# Homo sapiens ALYREF (THO complex subunit 4) (entries 1 to 276 of 1105)

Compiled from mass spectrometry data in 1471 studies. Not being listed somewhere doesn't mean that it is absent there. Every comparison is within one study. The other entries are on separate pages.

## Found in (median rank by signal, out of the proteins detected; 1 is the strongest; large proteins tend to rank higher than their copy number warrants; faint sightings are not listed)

HEK293T cells (Homo sapiens with Severe acute respiratory syndrome coronavirus 2)	#69 of 5200 (1 study)
PEO1 cells	#76 of 6300 (1 study)
OV231 cells	#110 of 7200 (1 study)
pelvis bone marrow	#100 of 5500 (1 study)
prostate cancer organoids	#120 of 7100 (1 study)
NT2 cells	#120 of 6100 (2 studies, 100 to 130)
stem cell-derived islets	#110 of 4700 (1 study)
OVCAR-3 cells	#140 of 7300 (3 studies, 130 to 220)
patient-derived glioblastoma cells	#120 of 4100 (1 study)
mammary xenograft tumor (Homo sapiens with Mus musculus)	#170 of 8100 (1 study)
LGG275 astrocytoma cells	#140 of 5300 (1 study)
vertebra bone marrow	#170 of 5400 (1 study)
BLM cells	#200 of 7700 (1 study)
IMR-32 cells	#130 of 3200 (1 study)
HPB-ALL cells	#130 of 3200 (1 study)
SK-N-BE(2)-C cells	#160 of 4700 (1 study)
OV81.2 cells	#220 of 7200 (1 study)
skull bone marrow	#170 of 4300 (1 study)
143B cells	#180 of 4500 (1 study)
kidney organoids	#160 of 3800 (2 studies, 60 to 270)
SK-MEL-147 cells	#240 of 8000 (1 study)
pelvis	#200 of 5400 (1 study)
melanoma tumor	#150 of 2700 (1 study)
EBC-1 cells	#200 of 5000 (2 studies, 110 to 290)
EGI-1 cells	#220 of 5800 (1 study)
Flp-In 293 cells	#250 of 7700 (1 study)
glioma stem cells	#250 of 7000 (3 studies, 240 to 340)
Huh7 xenograft tumor (Homo sapiens with Mus musculus)	#200 of 4400 (1 study)
HEK293 Flp-In cells	#280 of 8400 (1 study)
diffuse intrinsic pontine glioma cells	#160 of 2600 (1 study)
iPSC-derived endothelial cells	#250 of 6700 (1 study)
A549-ACE2 cells (Homo sapiens with Severe acute respiratory syndrome-related coronavirus)	#240 of 5700 (1 study)
lung airway cells	#120 of 1500 (1 study)
BeWo b30 cells	#200 of 4000 (1 study)
SUP-T1 cells	#170 of 2700 (2 studies, 160 to 170)
spleen	#190 of 3200 (1 study)
Merkel cell carcinoma xenograft tumor (Homo sapiens with Mus musculus)	#340 of 11000 (1 study)
RH36 cells	#220 of 4300 (1 study)
CuFi-5 cells	#210 of 3700 (1 study)
T-REx-293 cells	#290 of 7100 (2 studies, 260 to 310)
HMC3 cells	#310 of 8100 (2 studies, 300 to 320)
P12-ICHIKAWA cells	#200 of 3300 (1 study)
patient-derived tumoroids	#290 of 6600 (1 study)
1321N1 cells	#380 of 11000 (1 study)
BE(2)-C cells	#280 of 5400 (2 studies, 140 to 410)
OMM2.3 cells	#220 of 3300 (1 study)
colon cancer cells	#290 of 6100 (1 study)
KARPAS-45 cells	#220 of 3400 (1 study)
CCRF-CEM cells	#230 of 3600 (1 study)
lymphoma cell lines	#360 of 9100 (1 study)
ALL-SIL cells	#220 of 3300 (1 study)
VL-17A cells	#310 of 6100 (1 study)
ACH-3P cells	#200 of 2600 (1 study)
HSMM-C3 cells	#260 of 4100 (1 study)
451Lu cells	#250 of 4000 (1 study)
brain organoids (Homo sapiens with Oropouche virus)	#290 of 5200 (1 study)
peripheral blood leukocytes	#260 of 4100 (1 study)
NLF cells	#250 of 3600 (1 study)
SU-DIPGXIII cells	#210 of 2600 (1 study)
NB4 cells	#290 of 4900 (2 studies, 260 to 330)
MD55A3 cells	#370 of 7700 (1 study)
PeTa cells	#260 of 3700 (1 study)
WaGa cells (Homo sapiens with Merkel cell polyomavirus)	#270 of 4200 (1 study)
MKL-1 cells (Homo sapiens with Merkel cell polyomavirus)	#270 of 3900 (1 study)
HEK293 cells	#310 of 5200 (53 studies, middle half 210 to 420)
Jurkat cells	#320 of 5600 (19 studies, middle half 230 to 440)
NCI-H660 cells	#420 of 9500 (1 study)
A375R cells	#330 of 5600 (1 study)
SK-HEP-1 cells	#260 of 3600 (1 study)
OVCAR-8 cells	#340 of 6000 (3 studies, 280 to 790)
SK-MEL-239 cells	#300 of 4700 (1 study)
A549-ACE2 cells (Homo sapiens with Severe acute respiratory syndrome coronavirus 2)	#330 of 5700 (3 studies, 230 to 580)
thymus	#240 of 3100 (1 study)
neurons	#340 of 5800 (1 study)
A549-ACE2 cells	#340 of 5700 (3 studies, 210 to 560)
RD cells	#390 of 7700 (2 studies, 370 to 410)
22Rv1 cells	#320 of 5100 (9 studies, middle half 170 to 420)
COR-L24 cells	#420 of 8500 (1 study)
HAP1 cells	#380 of 7000 (12 studies, middle half 270 to 590)
trophectoderm-like cells	#420 of 8600 (1 study)
HSB-2 cells	#260 of 3300 (1 study)
Mono-Mac-6 cells	#360 of 6000 (1 study)
double-positive cells	#350 of 5800 (1 study)
HT-29 cells	#390 of 7100 (6 studies, 130 to 1500)
H1975 cells	#260 of 3000 (1 study)
SU.86.86 cells	#420 of 7900 (1 study)
prostate cancer cells	#400 of 7100 (3 studies, 130 to 470)
HEL cells	#350 of 5500 (1 study)
HUVEC-CS cells	#370 of 5900 (1 study)
KYSE-270 cells	#440 of 8300 (1 study)
RCC4 cells	#390 of 6300 (1 study)
PEER cells	#280 of 3400 (1 study)
SW620 cells	#350 of 5000 (6 studies, 250 to 520)
chorionic villus	#130 of 680 (1 study)
Huh7 cells	#410 of 7000 (12 studies, middle half 300 to 600)
SH-SY5Y cells	#410 of 7100 (16 studies, middle half 220 to 690)
oral squamous cell carcinoma	#340 of 4600 (1 study)
HCT116 cells	#360 of 5100 (34 studies, middle half 260 to 700)
Expi293F cells	#290 of 3400 (1 study)
HEK293A cells	#340 of 4400 (1 study)
ventricular zone	#260 of 2600 (1 study)
osteosarcoma cells	#430 of 7100 (1 study)
LOUCY cells	#310 of 3600 (1 study)
HSC-6 cells	#290 of 3200 (1 study)
MAST109 cells	#490 of 8700 (1 study)
mobilized peripheral blood CD34+ cells	#480 of 8300 (1 study)
Kasumi-1 cells	#350 of 4500 (3 studies, 200 to 1200)
AC16 cells	#430 of 6500 (2 studies, 360 to 490)
naive T cells	#390 of 5400 (1 study)
HEK293T cells	#370 of 4700 (50 studies, middle half 230 to 620)
frontal lobe	#290 of 3000 (1 study)
KG-1a cells	#420 of 6000 (1 study)
PL-21 cells	#410 of 5700 (1 study)
SCaBER cells	#400 of 5400 (1 study)
iPSC-derived myoblasts	#420 of 5700 (1 study)
differentiated SH-SY5Y cells	#200 of 1300 (1 study)
C3A cells	#320 of 3400 (1 study)
MEG-01 cells	#470 of 7300 (2 studies, 340 to 600)
blastocyst	#420 of 5800 (1 study)
KCNR cells	#520 of 8700 (1 study)
pluripotent stem cells	#420 of 5600 (1 study)
HD-MB03 cells	#360 of 4300 (2 studies, 230 to 500)
vertebra	#420 of 5700 (1 study)
HK-2 cells	#380 of 4600 (2 studies, 300 to 450)
OCI-AML5 cells	#430 of 5900 (1 study)
ERα-CALUX cells	#380 of 4700 (1 study)
PLB-985 cells	#430 of 5900 (1 study)
cortical plate	#280 of 2600 (1 study)
HepG2 cells	#430 of 5800 (21 studies, middle half 340 to 680)
LS1034 cells	#500 of 7900 (1 study)
hESC-derived organoids	#480 of 7200 (1 study)
MM6 cells	#440 of 5900 (1 study)
THP-1 cells	#380 of 4400 (20 studies, middle half 300 to 470)
neural stem cells	#520 of 8400 (2 studies)
IMR-90 cells	#490 of 7500 (1 study)
QH cells	#340 of 3500 (1 study)
LPS141 cells	#460 of 6600 (1 study)
JSQ-3 cells	#330 of 3300 (1 study)
SK-MEL-28 cells	#480 of 7000 (2 studies, 460 to 500)
neural progenitor cells	#360 of 4000 (6 studies, 97 to 1000)
induced pluripotent stem cells	#480 of 7000 (20 studies, middle half 350 to 710)
induced hepatocytes	#440 of 5900 (1 study)
regulatory T cells	#320 of 3100 (1 study)
JeKo-1 cells	#430 of 5500 (1 study)
MOLT-16 cells	#340 of 3400 (1 study)
LS174T cells	#400 of 4700 (2 studies, 330 to 470)
JJN-3 cells	#540 of 8400 (1 study)
H460 cells	#400 of 4800 (2 studies, 140 to 670)
GAMG cells	#500 of 7000 (2 studies, 400 to 590)
acute myeloid leukemia cells	#390 of 4300 (1 study)
SK-N-BE(2) cells (Homo sapiens with Human alphaherpesvirus 3)	#450 of 5600 (1 study)
HEK293T cells (Homo sapiens with Human immunodeficiency virus 1)	#180 of 880 (1 study)
SW480 cells	#480 of 6500 (9 studies, middle half 360 to 620)
ML-2 cells	#460 of 5800 (1 study)
DLD-1 cells	#390 of 4200 (8 studies, middle half 360 to 450)
peripheral blood leukemia cells	#460 of 5600 (3 studies, 440 to 600)
MFM223 and MDA-MB-231 cells	#500 of 6900 (1 study)
Ramos cells	#410 of 4500 (5 studies, 190 to 730)
gastric cancer cell lines	#530 of 7500 (1 study)
iPSC-derived midbrain progenitor cells	#500 of 6700 (1 study)
memory T cells	#450 of 5500 (1 study)
hCMEC/D3 cells	#450 of 5500 (2 studies, 410 to 490)
H1299 cells	#520 of 7300 (3 studies, 490 to 660)
HMy2.C1R cells	#540 of 7700 (1 study)
leukemic stem/progenitor cells	#540 of 7800 (1 study)
SK-BR-3 cells	#460 of 5600 (3 studies, 200 to 3100)
KM12C cells	#500 of 6800 (1 study)
CD8+ CAR-T cells	#490 of 6400 (1 study)
SIG-M5 cells	#470 of 5800 (1 study)
NUGC cells	#290 of 2200 (1 study)
293T cells	#460 of 5400 (2 studies, 320 to 590)
peripheral blood AML blasts	#460 of 5500 (1 study)
Flp-In T-REx 293 cells	#570 of 8300 (1 study)
iPSC-derived podocytes	#360 of 3400 (1 study)
NCI-H2030 cells	#470 of 5600 (2 studies, 410 to 530)
SKOV3-IP1 cells	#500 of 6300 (1 study)
OCI-AML3 cells	#410 of 4300 (3 studies, 330 to 560)
OMM2.5 cells	#360 of 3400 (1 study)
RS4;11 cells	#480 of 5800 (1 study)
conventional CD4+ T cells	#340 of 3000 (1 study)
SK-N-BE(2) cells	#510 of 6600 (2 studies, 340 to 680)
astrocytes (Homo sapiens with Human immunodeficiency virus 1 with Severe acute respiratory syndrome coronavirus 2)	#470 of 5600 (1 study)
H1944 cells	#330 of 2700 (1 study)
NBL-S cells	#400 of 3900 (1 study)
K562 cells	#490 of 5900 (23 studies, middle half 340 to 990)
A549 cells (Homo sapiens with Severe acute respiratory syndrome coronavirus 2)	#410 of 4100 (4 studies, 330 to 1300)
SET-2 cells	#490 of 5900 (1 study)
endothelial colony forming cells	#590 of 8300 (1 study)
MCF7-TR cells	#230 of 1300 (1 study)
head and neck squamous cell carcinoma tumor	#630 of 9200 (1 study)
HPNE cells	#460 of 4900 (1 study)
CD3+ T cells	#370 of 3100 (1 study)
skull	#430 of 4200 (2 studies, 350 to 500)
lung adenocarcinoma cells	#500 of 5600 (3 studies, 150 to 540)
A549 cells (Homo sapiens with Influenza A virus)	#620 of 8600 (3 studies, 610 to 640)
HGEK-16 gingival keratinocytes	#370 of 3100 (1 study)
umbilical cord blood	#320 of 2200 (1 study)
brain endothelial cells	#620 of 8500 (1 study)
Huh7 cells (Homo sapiens with Dengue virus)	#290 of 1800 (1 study)
SKM-1 cells	#530 of 6000 (1 study)
MV4-11 cells	#540 of 6300 (6 studies, 60 to 680)
EOL-1 cells	#520 of 5900 (1 study)
H1688 cells	#320 of 2200 (1 study)
iPSC-derived cardiomyocytes	#460 of 4600 (8 studies, middle half 370 to 750)
ovarian tumor	#590 of 7300 (3 studies, 440 to 930)
T cells	#420 of 3700 (7 studies, 280 to 1400)
AML cells	#520 of 5800 (4 studies, 220 to 2200)
293T cells (Homo sapiens with Severe acute respiratory syndrome coronavirus 2)	#600 of 7600 (1 study)
pheochromocytoma cells	#410 of 3600 (1 study)
NB1 cells	#630 of 8300 (2 studies, 250 to 1000)
C1R cells	#330 of 2200 (1 study)
cerebral organoids	#510 of 5400 (9 studies, middle half 410 to 1100)
cultured cancer cells	#640 of 8300 (1 study)
MKN cells	#330 of 2200 (1 study)
kidney endothelial cells	#640 of 8500 (1 study)
iPSC-derived neurons	#580 of 6800 (6 studies, 200 to 1100)
HFE cells	#290 of 1700 (1 study)
A375 cells	#530 of 5600 (16 studies, middle half 310 to 730)
Mast97 cells	#660 of 8700 (1 study)
iPSC-derived cardiomyocyte differentiation culture	#470 of 4400 (1 study)
SQ20B cells	#410 of 3200 (1 study)
HBEC3-KT cells	#490 of 4600 (1 study)
CD34+ bone marrow cells	#460 of 4100 (1 study)
NCI-H929 cells	#660 of 8500 (1 study)
giant cell tumor of bone cells	#600 of 7000 (1 study)
RPMI-8226 cells	#500 of 4900 (3 studies, 480 to 700)
OCI-AML2 cells	#520 of 5200 (2 studies, 510 to 540)
bone marrow	#450 of 3800 (2 studies, 380 to 520)
MDA-MB-436 cells	#290 of 1600 (1 study)
SD-1 cells	#550 of 5700 (1 study)
ACHN cells	#430 of 3400 (1 study)
KG-1 cells	#570 of 6000 (1 study)
limbal epithelial stem cells	#470 of 4100 (1 study)
T-ALL cells	#510 of 4800 (2 studies, 100 to 920)
HT-1080 cells	#520 of 5000 (5 studies, 290 to 1000)
LS180 cells	#770 of 11000 (1 study)
OE33 cells	#500 of 4600 (2 studies, 240 to 760)
U251 cells	#550 of 5400 (3 studies, 540 to 830)
rectal cancer	#470 of 4000 (1 study)
telencephalic organoids	#570 of 5900 (1 study)
UT-7 cells	#570 of 5900 (1 study)
glioblastoma stem cells	#410 of 2900 (2 studies, 230 to 580)
NCI-H23 cells	#560 of 5400 (2 studies, 480 to 640)
naive pluripotent stem cells	#500 of 4300 (1 study)
transplanted colon organoids	#520 of 4700 (1 study)
epidermis of skin equivalent	#460 of 3700 (1 study)
lung endothelial cells	#710 of 8500 (1 study)
Panc-1 cells	#560 of 5300 (9 studies, middle half 370 to 680)
HUVEC	#610 of 6300 (6 studies, 270 to 1300)
EA.hy926 cells	#690 of 7900 (2 studies, 620 to 750)
circulating osteoprogenitor cells	#410 of 2900 (1 study)
epidermis	#370 of 2300 (3 studies, 93 to 630)
pancreatic β-like cell spheroids	#380 of 2400 (1 study)
bladder cancer cell lines	#540 of 4900 (1 study)
MO3.13 cells	#340 of 1800 (4 studies, 100 to 1400)
WPMY-1 cells	#440 of 3100 (1 study)
dorsal subventricular zone	#220 of 770 (1 study)
SW480 and SW620 cells	#480 of 3700 (1 study)
NCI-H1650 cells	#460 of 3300 (1 study)
skin tumor	#640 of 6500 (1 study)
striatum	#230 of 840 (1 study)
thyroid gland	#500 of 4000 (3 studies, 490 to 1400)
HCC827 cells	#540 of 4500 (2 studies, 530 to 540)
N/TERT-1 keratinocytes	#660 of 6900 (1 study)
CD4+ CAR-T cells	#570 of 5100 (1 study)
CD34+ hematopoietic stem/progenitor cells	#670 of 7000 (1 study)
CD4+ T cells	#420 of 2700 (5 studies, 86 to 630)
SCC-25 cells	#460 of 3300 (1 study)
pericytes (Homo sapiens with Severe acute respiratory syndrome coronavirus 2)	#650 of 6500 (1 study)
Caki-1 cells	#380 of 2200 (3 studies, 370 to 500)
KM12SM cells	#660 of 6700 (1 study)
SK-MEL-2 cells	#660 of 6600 (1 study)
lateral ganglionic eminence	#230 of 770 (1 study)
blood outgrowth endothelial cells	#740 of 8300 (1 study)
A549 cells	#640 of 6200 (30 studies, middle half 490 to 850)
MIA PaCa-2 cells	#590 of 5100 (13 studies, middle half 380 to 750)